## Protein abundance in human diffuse intrinsic pontine glioma (DIPG) model cells [1-277 of 8595]

Diffuse intrinsic pontine glioma is an aggressive childhood brainstem tumour, most often carrying a histone H3 K27M mutation, for which radiation is the standard treatment. Cells from several DIPG tumour models, irradiated or not, were lysed and their proteins measured together. The levels here combine all models and conditions, so they describe a typical DIPG cell rather than any one model or treatment.

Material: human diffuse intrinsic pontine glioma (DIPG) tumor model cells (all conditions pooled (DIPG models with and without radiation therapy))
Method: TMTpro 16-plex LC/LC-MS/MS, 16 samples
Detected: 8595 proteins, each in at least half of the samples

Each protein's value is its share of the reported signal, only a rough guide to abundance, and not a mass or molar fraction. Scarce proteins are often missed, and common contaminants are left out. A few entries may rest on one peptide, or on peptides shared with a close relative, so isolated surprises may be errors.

| symbol | protein | share (%) |
| --- | --- | --- |
| H2BC21 | Histone H2B type 2-E | 0.87 |
| H2BC15 | Histone H2B type 1-N | 0.87 |
| H2BC19P | Putative histone H2B type 2-D | 0.83 |
| H2BC13 | Histone H2B type 1-L | 0.76 |
| GAPDH | Glyceraldehyde-3-phosphate dehydrogenase | 0.73 |
| H2AC7 | Histone H2A type 1-D | 0.73 |
| H2AX | Histone H2AX | 0.73 |
| H2AC21 | Histone H2A type 2-B | 0.72 |
| H2AC20 | Histone H2A type 2-C | 0.72 |
| H2BC26 | Histone H2B type 3-B | 0.71 |
| H2AZ2 | Histone H2A.V | 0.7 |
| ACTG1 | Actin, cytoplasmic 2 | 0.68 |
| TUBA1C | Tubulin alpha-1C chain | 0.67 |
| TUBA1A | Tubulin alpha-1A chain | 0.67 |
| H1-5 | Histone H1.5 | 0.66 |
| H1-3 | Histone H1.3 | 0.65 |
| H1-2 | Histone H1.2 | 0.65 |
| H2BK1 | Histone H2B type 2-K1 | 0.65 |
| H1-4 | Histone H1.4 | 0.64 |
| H3-3A | Histone H3.3 | 0.62 |
| H3-4 | Histone H3.1t | 0.62 |
| H4C1 | Histone H4 | 0.58 |
| ENO1 | Alpha-enolase | 0.53 |
| TUBA4A | Tubulin alpha-4A chain | 0.44 |
| PPIA | Peptidyl-prolyl cis-trans isomerase A | 0.43 |
| VIM | Vimentin | 0.41 |
| TMSB10 | Thymosin beta-10 | 0.39 |
| TMSB4X | Thymosin beta-4 | 0.39 |
| TUBA3E | Tubulin alpha-3E chain | 0.38 |
| TUBA8 | Tubulin alpha-8 chain | 0.38 |
| EEF1A1 | Elongation factor 1-alpha 1 | 0.38 |
| HSPA8 | Heat shock cognate 71 kDa protein | 0.38 |
| HSPA1A | Heat shock 70 kDa protein 1A | 0.36 |
| PKM | Pyruvate kinase PKM | 0.35 |
| EEF1A2 | Elongation factor 1-alpha 2 | 0.34 |
| HSPA1L | Heat shock 70 kDa protein 1-like | 0.33 |
| GFAP | Glial fibrillary acidic protein | 0.33 |
| PRPH | Peripherin | 0.33 |
| HSPA2 | Heat shock-related 70 kDa protein 2 | 0.32 |
| HSPA5 | Endoplasmic reticulum chaperone BiP | 0.32 |
| TRAP1 | Heat shock protein 75 kDa, mitochondrial | 0.32 |
| SFN | 14-3-3 protein sigma | 0.32 |
| HSP90AA1 | Heat shock protein HSP 90-alpha | 0.31 |
| ALDOA | Fructose-bisphosphate aldolase A | 0.31 |
| ACTBL2 | Beta-actin-like protein 2 | 0.3 |
| HSP90AB1 | Heat shock protein HSP 90-beta | 0.3 |
| HSPA6 | Heat shock 70 kDa protein 6 | 0.29 |
| HSP90AB2P | Putative heat shock protein HSP 90-beta 2 | 0.28 |
| TUBB2A | Tubulin beta-2A chain | 0.26 |
| TUBB | Tubulin beta chain | 0.26 |
| B3KML9 | Delta-tubulin | 0.26 |
| YWHAQ | 14-3-3 protein theta | 0.25 |
| YWHAH | 14-3-3 protein eta | 0.25 |
| YWHAG | 14-3-3 protein gamma | 0.25 |
| NME1 | Nucleoside diphosphate kinase A | 0.25 |
| YWHAB | 14-3-3 protein beta/alpha | 0.25 |
| YWHAZ | 14-3-3 protein zeta/delta | 0.25 |
| HNRNPA1 | Heterogeneous nuclear ribonucleoprotein A1 | 0.25 |
| YWHAE | 14-3-3 protein epsilon | 0.25 |
| P4HB | Protein disulfide-isomerase | 0.25 |
| TUBB2B | Tubulin beta-2B chain | 0.24 |
| B4DJ43 | cDNA FLJ53341, highly similar to Tubulin beta-4 chain | 0.24 |
| TUBB3 | Tubulin beta-3 chain | 0.24 |
| B4DFH6 | cDNA FLJ52536, highly similar to Tubulin beta-4 chain | 0.24 |
| RGS22 | Regulator of G-protein signaling 22 | 0.24 |
| B4DLN6 | cDNA FLJ59033, highly similar to Protein disulfide-isomerase | 0.24 |
| TUBB8 | Tubulin beta-8 chain | 0.23 |
| HSPD1 | 60 kDa heat shock protein, mitochondrial | 0.23 |
| CALR | Calreticulin | 0.23 |
| NPM1 | Nucleophosmin | 0.23 |
| NME2 | Nucleoside diphosphate kinase B | 0.23 |
| HNRNPK | Heterogeneous nuclear ribonucleoprotein K | 0.23 |
| NCL | Nucleolin | 0.23 |
| CALM2 | Calmodulin-2 | 0.23 |
| HNRNPA2B1 | Heterogeneous nuclear ribonucleoproteins A2/B1 | 0.23 |
| HNRNPA2B1_26240343_390aa |  | 0.23 |
| B4DMJ5 | cDNA FLJ53012, highly similar to Tubulin beta-7 chain | 0.21 |
| HSP90B1 | Endoplasmin | 0.21 |
| HNRNPD | Heterogeneous nuclear ribonucleoprotein D0 | 0.2 |
| Q12771 | p37 AUF1 | 0.2 |
| PDIA3 | Protein disulfide-isomerase A3 | 0.2 |
| PRDX1 | Peroxiredoxin-1 | 0.2 |
| MIF | Macrophage migration inhibitory factor | 0.19 |
| SFPQ | Splicing factor, proline- and glutamine-rich | 0.19 |
| PPIB | Peptidyl-prolyl cis-trans isomerase B | 0.19 |
| HNRNPA0 | Heterogeneous nuclear ribonucleoprotein A0 | 0.19 |
| HNRNPDL | Heterogeneous nuclear ribonucleoprotein D-like | 0.18 |
| HNRNPA2B1_26240343_310aa |  | 0.18 |
| PGK1 | Phosphoglycerate kinase 1 | 0.18 |
| PCBP1 | Poly(rC)-binding protein 1 | 0.18 |
| NUCKS1 | Nuclear ubiquitous casein and cyclin-dependent kinase substrate 1 | 0.18 |
| CKB | Creatine kinase B-type | 0.17 |
| LGALS1 | Galectin-1 | 0.17 |
| STMN1 | Stathmin | 0.17 |
| STMN2 | Stathmin-2 | 0.17 |
| LMNA | Prelamin-A/C | 0.16 |
| TPI1 | Triosephosphate isomerase | 0.16 |
| TKT | Transketolase | 0.16 |
| ATP5F1A | ATP synthase F(1) complex subunit alpha, mitochondrial | 0.16 |
| TUBA4B | Tubulin-like protein alpha-4B | 0.15 |
| LMNB1 | Lamin-B1 | 0.15 |
| B4DF70 | cDNA FLJ60461, highly similar to Peroxiredoxin-2 | 0.15 |
| EEF2 | Elongation factor 2 | 0.15 |
| SLC25A5 | ADP/ATP translocase 2 | 0.15 |
| HSP90AB3P | Putative heat shock protein HSP 90-beta-3 | 0.15 |
| EDARADD | 2-phospho-D-glycerate hydro-lyase | 0.15 |
| NONO | Non-POU domain-containing octamer-binding protein | 0.14 |
| PTGES3 | Prostaglandin E synthase 3 | 0.14 |
| UbC | Ubiquitin C | 0.14 |
| Q96MH4 | cDNA FLJ32377 fis, clone SKMUS1000014, highly similar to Polyubiquitin 9 | 0.14 |
| RPS27A | Ubiquitin-ribosomal protein eS31 fusion protein | 0.14 |
| SLC25A4 | ADP/ATP translocase 1 | 0.14 |
| HNRNPU | Heterogeneous nuclear ribonucleoprotein U | 0.14 |
| HNRNPA3 | Heterogeneous nuclear ribonucleoprotein A3 | 0.14 |
| TUBAL3 | Tubulin alpha chain-like 3 | 0.14 |
| ALDOC | Fructose-bisphosphate aldolase C | 0.14 |
| HSPB1 | Heat shock protein beta-1 | 0.14 |
| CFL1 | Cofilin-1 | 0.13 |
| HNRNPM | Heterogeneous nuclear ribonucleoprotein M | 0.13 |
| B4DTB1 | cDNA FLJ52936, weakly similar to Tropomyosin alpha-4 chain | 0.13 |
| LDHB | L-lactate dehydrogenase B chain | 0.13 |
| HSPA9 | Stress-70 protein, mitochondrial | 0.13 |
| TPM3-ROS1 | Tyrosine-protein kinase receptor | 0.13 |
| TPM3 | Tropomyosin alpha-3 chain | 0.13 |
| MDH2 | Malate dehydrogenase, mitochondrial | 0.13 |
| PTMA | Prothymosin alpha | 0.13 |
| ACTN4 | Alpha-actinin-4 | 0.13 |
| SLC25A31 | ADP/ATP translocase 4 | 0.13 |
| TPM1 | Tropomyosin alpha-1 chain | 0.13 |
| ANXA6 | Annexin A6 | 0.12 |
| HSPE1 | 10 kDa heat shock protein, mitochondrial | 0.12 |
| SET | Protein SET | 0.12 |
| PRDX4 | Peroxiredoxin-4 | 0.12 |
| RPS6 | Small ribosomal subunit protein eS6 | 0.12 |
| B4DTK3 | cDNA FLJ57891, highly similar to Tropomyosin beta chain | 0.12 |
| RPL17 | Large ribosomal subunit protein uL22 | 0.12 |
| HNRNPL | Heterogeneous nuclear ribonucleoprotein L | 0.12 |
| RPLP2 | Large ribosomal subunit protein P2 | 0.12 |
| UBA1 | Ubiquitin-like modifier-activating enzyme 1 | 0.12 |
| PARK7 | Parkinson disease protein 7 | 0.11 |
| LMNB2 | Lamin-B2 | 0.11 |
| FSCN1 | Fascin | 0.11 |
| HNRNPC | Heterogeneous nuclear ribonucleoproteins C1/C2 | 0.11 |
| RPS4X | Small ribosomal subunit protein eS4, X isoform | 0.11 |
| PFN1 | Profilin-1 | 0.11 |
| B4DPM0 | Pyruvate kinase | 0.11 |
| VCP | Transitional endoplasmic reticulum ATPase | 0.11 |
| EEF1G | Elongation factor 1-gamma | 0.11 |
| RALGAPA1 | Ral GTPase-activating protein subunit alpha-1 | 0.11 |
| MDH1 | Malate dehydrogenase, cytoplasmic | 0.1 |
| ANXA5 | Annexin A5 | 0.1 |
| PCBP2 | Poly(rC)-binding protein 2 | 0.1 |
| RPL8 | Large ribosomal subunit protein uL2 | 0.1 |
| CCT8 | T-complex protein 1 subunit theta | 0.1 |
| PRDX6 | Peroxiredoxin-6 | 0.1 |
| EIF5A | Eukaryotic translation initiation factor 5A-1 | 0.1 |
| EIF4A1 | Eukaryotic initiation factor 4A-I | 0.098 |
| RPS14 | Small ribosomal subunit protein uS11 | 0.098 |
| TRIM28 | Transcription intermediary factor 1-beta | 0.097 |
| HSPE1-MOB4 | 10 kDa heat shock protein, mitochondrial | 0.097 |
| UCHL1 | Ubiquitin carboxyl-terminal hydrolase isozyme L1 | 0.097 |
| HNRNPCL1 | Heterogeneous nuclear ribonucleoprotein C-like 1 | 0.096 |
| RPL22 | Large ribosomal subunit protein eL22 | 0.094 |
| PDIA6 | Protein disulfide-isomerase A6 | 0.092 |
| RPL3 | Large ribosomal subunit protein uL3 | 0.092 |
| PLEC | Plectin | 0.091 |
| RPL26L1 | Ribosomal protein uL24-like | 0.091 |
| RPL26 | Large ribosomal subunit protein uL24 | 0.091 |
| SYNCRIP | Heterogeneous nuclear ribonucleoprotein Q | 0.091 |
| SNX14_86352660_615aa |  | 0.091 |
| MSN | Moesin | 0.09 |
| RPL6 | Large ribosomal subunit protein eL6 | 0.09 |
| RPL30 | Large ribosomal subunit protein eL30 | 0.09 |
| CANX | Calnexin | 0.089 |
| TUFM | Elongation factor Tu, mitochondrial | 0.088 |
| FKBP3 | Peptidyl-prolyl cis-trans isomerase FKBP3 | 0.088 |
| PCNA | Proliferating cell nuclear antigen | 0.087 |
| PHGDH | D-3-phosphoglycerate dehydrogenase | 0.087 |
| HNRNPR | Heterogeneous nuclear ribonucleoprotein R | 0.087 |
| ATP5F1B | ATP synthase F(1) complex subunit beta, mitochondrial | 0.086 |
| MYH9 | Myosin-9 | 0.086 |
| RPL13 | Large ribosomal subunit protein eL13 | 0.086 |
| NME2P1 | Putative nucleoside diphosphate kinase | 0.086 |
| STIP1 | Stress-induced-phosphoprotein 1 | 0.085 |
| Q59GB4 | Dihydropyrimidinase-related protein 2 | 0.085 |
| DPYSL2 | Dihydropyrimidinase-related protein 2 | 0.085 |
| RBMX | RNA-binding motif protein, X chromosome | 0.085 |
| CCT6A | T-complex protein 1 subunit zeta | 0.085 |
| RPL35A | Large ribosomal subunit protein eL33 | 0.083 |
| RPL4 | Large ribosomal subunit protein uL4 | 0.083 |
| RAN | GTP-binding nuclear protein Ran | 0.081 |
| RPL11 | Large ribosomal subunit protein uL5 | 0.081 |
| CCT7 | T-complex protein 1 subunit eta | 0.08 |
| DPYSL3 | Dihydropyrimidinase-related protein 3 | 0.08 |
| PDIA4 | Protein disulfide-isomerase | 0.08 |
| MYH10 | Myosin-10 | 0.08 |
| DBI | Acyl-CoA-binding protein | 0.08 |
| DDX5 | Probable ATP-dependent RNA helicase DDX5 | 0.079 |
| PGK2 | Phosphoglycerate kinase 2 | 0.079 |
| CAND1 | Cullin-associated NEDD8-dissociated protein 1 | 0.078 |
| TUBB6 | Tubulin beta-6 chain | 0.078 |
| RPS3 | 40S ribosomal protein S3 | 0.078 |
| BANF1 | Barrier-to-autointegration factor | 0.077 |
| FASN | Fatty acid synthase | 0.076 |
| RPS25 | Small ribosomal subunit protein eS25 | 0.076 |
| RPS13 | Small ribosomal subunit protein uS15 | 0.075 |
| FUBP1 | Far upstream element-binding protein 1 | 0.074 |
| TAGLN2 | Transgelin-2 | 0.074 |
| RACK1 | Small ribosomal subunit protein RACK1 | 0.073 |
| RPS10 | Small ribosomal subunit protein eS10 | 0.073 |
| FKBP4 | Peptidyl-prolyl cis-trans isomerase FKBP4 | 0.073 |
| TXNDC5 | Thioredoxin domain-containing protein 5 | 0.072 |
| uc003mxw.3 | Homo sapiens BLOC1S5-TXNDC5 readthrough (NMD candidate) (BLOC1S5-TXNDC5), non-coding RNA. | 0.072 |
| CCT2 | T-complex protein 1 subunit beta | 0.072 |
| NEFH | Neurofilament heavy polypeptide | 0.072 |
| B4DKP9 | cDNA FLJ58012, moderately similar to Eukaryotic initiation factor 4A-I | 0.072 |
| EIF4A2 | Eukaryotic initiation factor 4A-II | 0.071 |
| RPS3A | Small ribosomal subunit protein eS1 | 0.071 |
| COTL1 | Coactosin-like protein | 0.071 |
| SRSF1 | Serine/arginine-rich splicing factor 1 | 0.07 |
| POTEKP | Putative beta-actin-like protein 3 | 0.07 |
| PGD | 6-phosphogluconate dehydrogenase, decarboxylating | 0.07 |
| PHB1 | Prohibitin 1 | 0.07 |
| CS | Citrate synthase, mitochondrial | 0.07 |
| RPSA | Small ribosomal subunit protein uS2 | 0.069 |
| KHSRP | Far upstream element-binding protein 2 | 0.069 |
| PARP1 | Poly [ADP-ribose] polymerase 1 | 0.069 |
| GDI2 | Rab GDP dissociation inhibitor beta | 0.069 |
| SOD1 | Superoxide dismutase [Cu-Zn] | 0.069 |
| CCT5 | T-complex protein 1 subunit epsilon | 0.069 |
| RPL31 | Large ribosomal subunit protein eL31 | 0.069 |
| INA | Alpha-internexin | 0.068 |
| B4DX78 | RNA helicase | 0.068 |
| RCC2 | Protein RCC2 | 0.068 |
| B4DIJ6 | cDNA FLJ54033, highly similar to Spliceosome RNA helicase Bat1 | 0.068 |
| RPS7 | Small ribosomal subunit protein eS7 | 0.068 |
| RPS2 | Small ribosomal subunit protein uS5 | 0.066 |
| CLTC | Clathrin heavy chain 1 | 0.066 |
| TUBB4A | Tubulin beta-4A chain | 0.066 |
| ATP5PD | ATP synthase peripheral stalk subunit d, mitochondrial | 0.066 |
| RANBP1 | Ran-specific GTPase-activating protein | 0.066 |
| RBBP4 | Histone-binding protein RBBP4 | 0.066 |
| RPL15 | Large ribosomal subunit protein eL15 | 0.066 |
| NEFM | Neurofilament medium polypeptide | 0.066 |
| SRSF2 | Serine/arginine-rich splicing factor 2 | 0.065 |
| UBE2L3 | Ubiquitin-conjugating enzyme E2 L3 | 0.065 |
| HNRNPH1 | Heterogeneous nuclear ribonucleoprotein H | 0.065 |
| SRSF8 | Serine/arginine-rich splicing factor 8 | 0.065 |
| PAICS | Bifunctional phosphoribosylaminoimidazole carboxylase/phosphoribosylaminoimidazole succinocarboxamide synthetase | 0.065 |
| KHDRBS1 | KH domain-containing, RNA-binding, signal transduction-associated protein 1 | 0.065 |
| FLNA | Filamin-A | 0.064 |
| CRMP1 | Dihydropyrimidinase-related protein 1 | 0.064 |
| MYL6 | Myosin light polypeptide 6 | 0.064 |
| ENO2 | Gamma-enolase | 0.064 |
| B4DJ63 | Serine hydroxymethyltransferase | 0.064 |
| SHMT2 | Serine hydroxymethyltransferase, mitochondrial | 0.064 |
| HSP90AB4P | Putative heat shock protein HSP 90-beta 4 | 0.063 |
| RPS4Y2 | Small ribosomal subunit protein eS4, Y isoform 2 | 0.063 |
| HMGN2 | Non-histone chromosomal protein HMG-17 | 0.063 |
| S100A11 | Protein S100-A11 | 0.063 |
| HMGN4 | High mobility group nucleosome-binding domain-containing protein 4 | 0.063 |
| TPM4 | Tropomyosin alpha-4 chain | 0.062 |
| RPS28 | Small ribosomal subunit protein eS28 | 0.062 |
| PFKP | ATP-dependent 6-phosphofructokinase, platelet type | 0.062 |
| CCT4 | T-complex protein 1 subunit delta | 0.062 |
| ENO3 | Beta-enolase | 0.062 |
| CCT3 | T-complex protein 1 subunit gamma | 0.062 |
| RPS16 | Small ribosomal subunit protein uS9 | 0.061 |
| YBX1 | Y-box-binding protein 1 | 0.061 |
| RPLP0 | Large ribosomal subunit protein uL10 | 0.061 |
| GANAB | Neutral alpha-glucosidase AB | 0.061 |
| YBX2 | Y-box-binding protein 2 | 0.061 |
| RPS26 | Small ribosomal subunit protein eS26 | 0.061 |
| PSIP1 | PC4 and SFRS1-interacting protein | 0.061 |
| HADHA | Trifunctional enzyme subunit alpha, mitochondrial | 0.06 |
| PHB2 | Prohibitin-2 | 0.06 |
| SRSF7 | Serine/arginine-rich splicing factor 7 | 0.06 |

Histones, glycolytic enzymes such as GAPDH, alpha-enolase and pyruvate kinase, and cytoskeletal actin and tubulin lead the list, as expected for proliferating cells. The intermediate filaments vimentin and GFAP are also near the top, consistent with the glial character of these tumours. Many histone, actin, tubulin and HSP70 variants carry nearly identical values because they share peptides, so each individual variant is not necessarily present at that level.